== Syntaphilin (Snph) in Mus musculus ==

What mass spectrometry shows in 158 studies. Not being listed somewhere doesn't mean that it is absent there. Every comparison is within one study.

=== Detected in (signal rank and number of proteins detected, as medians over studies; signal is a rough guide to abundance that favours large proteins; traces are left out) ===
  dentate gyrus: #500 of 4700 (1 study)
  thalamus: #1000 of 8800 (1 study)
  spinal cord: #1100 of 3300 (3 studies, 720 to 1300)
  prefrontal cortex: #1500 of 5600 (4 studies, 780 to 1900)
  brain: #1400 of 5000 (43 studies, middle half 1200 to 1800)
  cerebral cortex: #1600 of 5600 (12 studies, middle half 1300 to 1700)
  frontal cortex: #1500 of 5400 (2 studies, 1200 to 1900)
  ventral tegmental area: #1200 of 3200 (1 study)
  hippocampus: #1500 of 4400 (35 studies, middle half 1200 to 1700)
  striatum: #1700 of 6100 (6 studies, 1200 to 2500)
  hypothalamus: #1900 of 6200 (6 studies, 940 to 3800)
  mixed forebrain culture: #1700 of 3300 (1 study)
  cortex: #1700 of 3400 (4 studies, 1100 to 4600)
  cerebellum: #2200 of 5500 (9 studies, middle half 1800 to 3000)
  olfactory bulb: #1800 of 3600 (3 studies, 1800 to 2100)
  primary neurons: #3000 of 9200 (1 study)
  hippocampal neurons: #2700 of 7300 (2 studies, 2100 to 3400)
  hippocampal CA pyramidal cell layer: #2100 of 3800 (1 study)
  cultured hippocampal neurons: #2300 of 4400 (1 study)
  corpus callosum: #2500 of 5100 (2 studies, 2300 to 2700)
  cortical neurons: #3600 of 8600 (1 study)
  sciatic nerve: #3400 of 6700 (4 studies, 2600 to 4200)
  forebrain: #3600 of 7600 (1 study)
  retina: #3900 of 6700 (4 studies, 2800 to 4500)
  brain endothelial cells: #4100 of 7200 (1 study)
  hippocampal graft (Homo sapiens with Mus musculus): #4400 of 7600 (1 study)
  astrocytes: #4000 of 6100 (1 study)
  MIN6 cells: #5700 of 8300 (1 study)

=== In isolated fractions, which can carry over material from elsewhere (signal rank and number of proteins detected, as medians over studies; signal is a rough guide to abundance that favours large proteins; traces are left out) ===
  prefrontal cortex, synaptic membranes: #260 of 3100 (1 study)
  hippocampus, autophagic vesicles: #230 of 1800 (1 study)
  hippocampus, synaptic membranes: #380 of 2900 (1 study)
  forebrain, integral membranes: #320 of 1900 (1 study)
  spinal cord, insoluble fraction: #490 of 3800 (1 study)
  cerebral cortex, synaptoneurosomes: #740 of 8600 (1 study)
  brain, synaptoneurosomes: #630 of 4300 (1 study)
  striatum, synaptic membranes: #520 of 2700 (2 studies, 520 to 530)
  brain, mitochondria: #580 of 3100 (1 study)
  striatum synaptosomes, synaptosomes: #540 of 2500 (1 study)
  brain, membranes: #720 of 4300 (2 studies, 520 to 930)
  hippocampus, synaptosomes: #860 of 4900 (4 studies, 650 to 1200)
  hippocampus, FACS-sorted mossy fiber synaptosomes: #640 of 2400 (1 study)
  frontal cortex, synaptosomes: #720 of 2800 (1 study)
  cerebellum, synaptic membranes: #750 of 3000 (1 study)
  inferior colliculus, synaptosome-enriched P2 fraction: #990 of 4700 (1 study)
  cerebral cortex, synaptosomes: #1200 of 6400 (2 studies, 740 to 1600)
  striatum, synaptosomes: #1000 of 4300 (2 studies, 210 to 1800)
  synaptosomes: #860 of 3000 (1 study)
  brain and spinal cord, myelin: #1200 of 4400 (1 study)

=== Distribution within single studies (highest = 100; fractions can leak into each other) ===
  brain 100, kidney 20, liver 15
  hippocampus 100, cerebral cortex 86, cerebellum 49
  brain 100, liver 32, kidney 25
  brain 100
  dorsal spinal cord 100, sciatic nerve 29, dorsal root ganglion 11

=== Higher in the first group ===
  brain of C57BL/6J mice | 4 weeks vs 1 week of age | 5.3× (n=9)

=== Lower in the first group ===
  synaptic membrane fraction from striatum of mice | glutamatergic neuron-specific Fbxo7 knockout vs wild type | 1.6× (n=3)

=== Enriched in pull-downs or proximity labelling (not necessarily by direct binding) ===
  anti-PKA phospho-substrate (RRXS/T) pull-downs from wild-type mouse brain | PKA phospho-substrate antibody pull-down vs IgG control | quantified only in PKA substrate IP (n=4)

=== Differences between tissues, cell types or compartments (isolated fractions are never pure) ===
  Mus musculus | isolated brain endothelial cells vs full brain tissue | 58× lower (n=4)
  Mus musculus synaptic membranes | cerebellum vs hippocampus, males | 2× lower (n=4)
  Mus musculus | dorsal spinal cord vs dorsal root ganglia | 8.7× higher (n=6)
  Mus musculus | kidney vs brain | 5× lower (n=2)
  Mus musculus | kidney vs brain | 4.1× lower (n=2)
  Mus musculus | liver vs brain | 6.7× lower (n=2)
  Mus musculus | liver vs brain | 3.1× lower (n=2)

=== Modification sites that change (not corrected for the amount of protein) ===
  S12 phosphorylation (Q80U23): isolated pancreatic islets of mice | norepinephrine (30 min) vs untreated | 1.7× lower (n=3)
  T197 phosphorylation (Q80U23): hippocampus of adult male C57BL/6N mice | pilocarpine-induced status epilepticus vs mock treatment, both 24 h after, diazepam given to both | 1.3× lower (n=4)
  T292 phosphorylation (Q80U23): cultured hippocampal neurons from mouse embryos (DIV21) | high KCl (56 mM, 5 min) vs low KCl (5.6 mM, 5 min) | 1.4× lower (n=4)